# FANK1, Fibronectin type 3 and ankyrin repeat domains protein 1 in Homo sapiens

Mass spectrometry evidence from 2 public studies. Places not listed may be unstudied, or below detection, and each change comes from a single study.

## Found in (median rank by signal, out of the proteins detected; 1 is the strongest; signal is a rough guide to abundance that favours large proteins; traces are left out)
nasal epithelium ALI culture (Homo sapiens with Severe acute respiratory syndrome coronavirus 2)  rank 1000 of 4300 (1 study)
nasal epithelium ALI culture  rank 1100 of 4300 (1 study)

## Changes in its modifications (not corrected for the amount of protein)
S119 phosphorylation (Q8TC84): human RPE1 epithelial cells; DYRK1B-SFB overexpression (doxycycline, 36 h) vs DYRK1B control line: 1.9x higher (n=2)